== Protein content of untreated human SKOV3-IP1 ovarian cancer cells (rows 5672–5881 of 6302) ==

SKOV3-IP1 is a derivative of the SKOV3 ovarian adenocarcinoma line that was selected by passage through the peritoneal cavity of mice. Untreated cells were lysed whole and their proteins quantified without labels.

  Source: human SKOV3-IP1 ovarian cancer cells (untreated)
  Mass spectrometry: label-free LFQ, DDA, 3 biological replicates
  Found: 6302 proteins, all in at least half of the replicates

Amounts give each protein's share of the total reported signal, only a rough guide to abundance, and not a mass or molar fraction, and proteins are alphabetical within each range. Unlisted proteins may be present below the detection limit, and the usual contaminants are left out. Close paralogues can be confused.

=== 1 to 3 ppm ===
Symbol,Name
ABCC3,ATP-binding cassette sub-family C member 3
ABRAXAS1,BRCA1-A complex subunit Abraxas 1
ADAM15,Disintegrin and metalloproteinase domain-containing protein 15
ADAMTS1,A disintegrin and metalloproteinase with thrombospondin motifs 1
ADGRG1,Adhesion G-protein coupled receptor G1
AFAP1L1,Actin filament-associated protein 1-like 1
AGA,N(4)-(beta-N-acetylglucosaminyl)-L-asparaginase
AGAP1,"Arf-GAP with GTPase, ANK repeat and PH domain-containing protein 1"
AGPAT1,1-acyl-sn-glycerol-3-phosphate acyltransferase alpha
AIF1L,Allograft inflammatory factor 1-like
AKAP10,"A-kinase anchor protein 10, mitochondrial"
AMFR,E3 ubiquitin-protein ligase AMFR
ANK3,Ankyrin-3
ANKRD50,Ankyrin repeat domain-containing protein 50
ANO6,Anoctamin-6
AP5Z1,AP-5 complex subunit zeta-1
ARHGAP11A,Rho GTPase-activating protein 11A
ARHGEF11,Rho guanine nucleotide exchange factor 11
ARL4C/ARL4D,ADP-ribosylation factor-like protein 4C
ARL5B/ARL5A,ADP-ribosylation factor-like protein 5B
ARRDC1,Arrestin domain-containing protein 1
ATF7,Cyclic AMP-dependent transcription factor ATF-7
ATM,Serine-protein kinase ATM
AVL9,Late secretory pathway protein AVL9 homolog
BARD1,BRCA1-associated RING domain protein 1
BLTP2,Bridge-like lipid transfer protein family member 2
BRAT1,Integrator complex assembly factor BRAT1
BRD7,Bromodomain-containing protein 7
C18orf21,UPF0711 protein C18orf21
CARNMT1,Carnosine N-methyltransferase
CBR4,3-oxoacyl-[acyl-carrier-protein] reductase
CCDC117,Coiled-coil domain-containing protein 117
CCDC186,Coiled-coil domain-containing protein 186
CCDC91,Coiled-coil domain-containing protein 91
CDAN1,Codanin-1
CDCA3,Cell division cycle-associated protein 3
CEBPD,CCAAT/enhancer-binding protein delta
CENPK,Centromere protein K
CENPU,Centromere protein U
CHD1L,Chromodomain-helicase-DNA-binding protein 1-like
CHST3,Carbohydrate sulfotransferase 3
CLMN,Calmin
CLMP,CXADR-like membrane protein
CMC1,COX assembly mitochondrial protein homolog
CNOT8,CCR4-NOT transcription complex subunit 8
CT47A1,Cancer/testis antigen 47A
CXADR,Coxsackievirus and adenovirus receptor
CXXC1,CXXC-type zinc finger protein 1
DCP2,m7GpppN-mRNA hydrolase
DHX32,Putative pre-mRNA-splicing factor ATP-dependent RNA helicase DHX32
DMXL2,DmX-like protein 2
DNAJB14,DnaJ homolog subfamily B member 14
DPAGT1,UDP-N-acetylglucosamine--dolichyl-phosphate N-acetylglucosaminephosphotransferase
DUSP14,Dual specificity protein phosphatase 14
EDEM3,ER degradation-enhancing alpha-mannosidase-like protein 3
EIF1B,Eukaryotic translation initiation factor 1b
ELP4,Elongator complex protein 4
EPHX2,Bifunctional epoxide hydrolase 2
ERCC6,DNA excision repair protein ERCC-6
EXOC6,Exocyst complex component 6
FAM168B,Myelin-associated neurite-outgrowth inhibitor
FBXO28,F-box only protein 28
FBXO4,F-box only protein 4
FBXO9,F-box only protein 9
FCHSD1,F-BAR and double SH3 domains protein 1
FLCN,Folliculin
FMNL1,Formin-like protein 1
FRAS1,Extracellular matrix organizing protein FRAS1
FRMD8,FERM domain-containing protein 8
GABPB1,GA-binding protein subunit beta-1
GALNT10,Polypeptide N-acetylgalactosaminyltransferase 10
GATAD1,GATA zinc finger domain-containing protein 1
GATB,"Glutamyl-tRNA(Gln) amidotransferase subunit B, mitochondrial"
GON4L,GON-4-like protein
GPATCH11,G patch domain-containing protein 11
GPT2,Alanine aminotransferase 2
GTF2H4,General transcription factor IIH subunit 4
HAX1,HCLS1-associated protein X-1
HELZ2,3'-5' exoribonuclease HELZ2
HGD,"Homogentisate 1,2-dioxygenase"
HIGD1A,"HIG1 domain family member 1A, mitochondrial"
HSCB,Iron-sulfur cluster co-chaperone protein HscB
IBTK,Inhibitor of Bruton tyrosine kinase
IFT74,Intraflagellar transport protein 74 homolog
IGFBP6,Insulin-like growth factor-binding protein 6
ING2,Inhibitor of growth protein 2
ING5/ING4,Inhibitor of growth protein 5
INO80,Chromatin-remodeling ATPase INO80
INPP5A,Inositol polyphosphate-5-phosphatase A
KCT2,Keratinocyte-associated transmembrane protein 2
KDM3A,Lysine-specific demethylase 3A
KDM4A,Lysine-specific demethylase 4A
KDM6A,Lysine-specific demethylase 6A
KIF7,Kinesin-like protein KIF7
LPIN3,Phosphatidate phosphatase LPIN3
MACF1,
MAFF,Transcription factor MafF
MAN2A2,Alpha-mannosidase 2x
MAPRE3,Microtubule-associated protein RP/EB family member 3
MASTL,Serine/threonine-protein kinase greatwall
MAU2,MAU2 chromatid cohesion factor homolog
MED11,Mediator of RNA polymerase II transcription subunit 11
MED13L,Mediator of RNA polymerase II transcription subunit 13-like
MEF2A,Myocyte-specific enhancer factor 2A
MINDY3,Ubiquitin carboxyl-terminal hydrolase MINDY-3
MITF,Microphthalmia-associated transcription factor
MKNK1,MAP kinase-interacting serine/threonine-protein kinase 1
MMS22L,Protein MMS22-like
MRPS21,Small ribosomal subunit protein bS21m
MYL6B,Myosin light chain 6B
NAA80,N-alpha-acetyltransferase 80
NAB1,NGFI-A-binding protein 1
NANP,N-acylneuraminate-9-phosphatase
NAT1,Arylamine N-acetyltransferase 1
NBEAL2,Neurobeachin-like protein 2
NDRG2,Protein NDRG2
NISCH,Nischarin
NKIRAS1,NF-kappa-B inhibitor-interacting Ras-like protein 1
NME3,Nucleoside diphosphate kinase 3
NTAN1,Protein N-terminal asparagine amidohydrolase
NXT1,NTF2-related export protein 1
OBI1,ORC ubiquitin ligase 1
OMA1,"Metalloendopeptidase OMA1, mitochondrial"
PAFAH2,"Platelet-activating factor acetylhydrolase 2, cytoplasmic"
PAPOLG,Poly(A) polymerase gamma
PHF1,PHD finger protein 1
PI4K2B,Phosphatidylinositol 4-kinase type 2-beta
PIGN,GPI ethanolamine phosphate transferase 1
PIGU,GPI-anchor transamidase component PIGU
PLEKHO2,Pleckstrin homology domain-containing family O member 2
PLSCR1,Phospholipid scramblase 1
PNPLA2,Patatin-like phospholipase domain-containing protein 2
POLR2I,DNA-directed RNA polymerase II subunit RPB9
POLR3K,DNA-directed RNA polymerase III subunit RPC10
POTEE/POTEF/POTEI/…,POTE ankyrin domain family member E
PRR11,Proline-rich protein 11
PRR12,Proline-rich protein 12
PTPN6,Tyrosine-protein phosphatase non-receptor type 6
PTPRA,Receptor-type tyrosine-protein phosphatase alpha
PTTG1IP,Pituitary tumor-transforming gene 1 protein-interacting protein
PXDN,Peroxidasin homolog
QPCTL,Glutaminyl-peptide cyclotransferase-like protein
R3HDM1,R3H domain-containing protein 1
RAD1,Cell cycle checkpoint protein RAD1
RALGAPA1,Ral GTPase-activating protein subunit alpha-1
RALGAPA2,Ral GTPase-activating protein subunit alpha-2
RBMX2,"RNA-binding motif protein, X-linked 2"
RC3H2,Roquin-2
RCCD1,RCC1 domain-containing protein 1
RFXANK,DNA-binding protein RFXANK
RGS3,Regulator of G-protein signaling 3
RINT1,RAD50-interacting protein 1
RMI2,RecQ-mediated genome instability protein 2
RNF141,RING finger protein 141
RPP25,Ribonuclease P protein subunit p25
RPUSD3,Mitochondrial mRNA pseudouridine synthase RPUSD3
RSBN1,Lysine-specific demethylase 9
RUNDC1,RUN domain-containing protein 1
RUNX1,Runt-related transcription factor 1
RWDD4,RWD domain-containing protein 4
SASH1,SAM and SH3 domain-containing protein 1
SECISBP2L,Selenocysteine insertion sequence-binding protein 2-like
SENP1,Sentrin-specific protease 1
SH3BGRL2,SH3 domain-binding glutamic acid-rich-like protein 2
SHARPIN,Sharpin
SHROOM1,Protein Shroom1
SIRT6,NAD-dependent protein deacylase sirtuin-6
SLBP,Histone RNA hairpin-binding protein
SLC25A17,Peroxisomal membrane protein PMP34
SLC25A20,Mitochondrial carnitine/acylcarnitine carrier protein
SLC25A30,Kidney mitochondrial carrier protein 1
SLC25A36/SLC25A33,Solute carrier family 25 member 36
SLC27A1,Long-chain fatty acid transport protein 1
SLC34A2,Sodium-dependent phosphate transport protein 2B
SLC39A4,Zinc transporter ZIP4
SMURF2,E3 ubiquitin-protein ligase SMURF2
SNX11,Sorting nexin-11
SNX33,Sorting nexin-33
SPG11,Spatacsin
SPP1,Osteopontin
SREBF2,Sterol regulatory element-binding protein 2
STK11IP,Serine/threonine-protein kinase 11-interacting protein
STK17B,Serine/threonine-protein kinase 17B
STK35,Serine/threonine-protein kinase 35
SULT1A1/SULT1A2,Sulfotransferase 1A1
SYN2,Synapsin-2
TAF1C,TATA box-binding protein-associated factor RNA polymerase I subunit C
TAF7,Transcription initiation factor TFIID subunit 7
TBC1D7,TBC1 domain family member 7
TCEAL1,Transcription elongation factor A protein-like 1
TDRKH,Tudor and KH domain-containing protein
TERF1,Telomeric repeat-binding factor 1
THBS4/COMP,Thrombospondin-4
TINF2,TERF1-interacting nuclear factor 2
TLK1,Serine/threonine-protein kinase tousled-like 1
TMEM68,DGAT1/2-independent enzyme synthesizing storage lipids
TPBG,Trophoblast glycoprotein
TSC1,Hamartin
TSC22D4,TSC22 domain family protein 4
TUBE1,Tubulin epsilon chain
USP33,Ubiquitin carboxyl-terminal hydrolase 33
USP6NL,USP6 N-terminal-like protein
VKORC1L1,Vitamin K epoxide reductase complex subunit 1-like protein 1
VPS13D,Intermembrane lipid transfer protein VPS13D
VSIR,V-type immunoglobulin domain-containing suppressor of T-cell activation
WASF1,Actin-binding protein WASF1
WDR76,WD repeat-containing protein 76
ZFC3H1,Zinc finger C3H1 domain-containing protein
ZNF106,Zinc finger protein 106
ZNF740,Zinc finger protein 740